## MZB1 Marginal zone B-and B1-cell-specific protein in Sus scrofa [F1RGG8]

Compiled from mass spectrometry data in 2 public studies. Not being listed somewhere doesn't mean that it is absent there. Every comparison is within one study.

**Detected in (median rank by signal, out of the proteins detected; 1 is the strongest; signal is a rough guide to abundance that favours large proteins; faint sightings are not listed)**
- duodenum — no. 700 of 3500 (1 study)
- stomach pylorus — no. 790 of 3000 (1 study)
- ileum — no. 1500 of 3300 (1 study)
- proximal colon — no. 1800 of 3500 (1 study)
- cecum — no. 2400 of 3500 (1 study)
- lung — no. 4200 of 6100 (1 study)